## Elongation factor 2 (eft201), Schizosaccharomyces pombe

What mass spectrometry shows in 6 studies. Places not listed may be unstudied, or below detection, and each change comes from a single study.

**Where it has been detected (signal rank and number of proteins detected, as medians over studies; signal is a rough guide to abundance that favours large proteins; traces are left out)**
- cultured cells | no. 20 of 1800 (4 studies, 12 to 24)

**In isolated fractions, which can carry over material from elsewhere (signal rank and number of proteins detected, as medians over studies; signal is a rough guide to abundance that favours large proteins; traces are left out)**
- cultured cells, culture medium | no. 71 of 2800 (1 study)

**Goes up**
- phosphate starvation for 12 h vs phosphate-replete medium — culture medium of Schizosaccharomyces pombe cells grown in defined synthetic medium for 12 h — 2.4-fold (n=3)

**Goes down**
- phosphate-free medium for 4 h vs before starvation — Schizosaccharomyces pombe whole-cell lysates — 1.3-fold
- phosphate-free medium for 8 h vs before starvation — Schizosaccharomyces pombe whole-cell lysates — 1.7-fold
- phosphate-free medium for 12 h vs before starvation — Schizosaccharomyces pombe whole-cell lysates — 1.9-fold
- phosphate-free medium for 24 h vs before starvation — Schizosaccharomyces pombe whole-cell lysates — 2.5-fold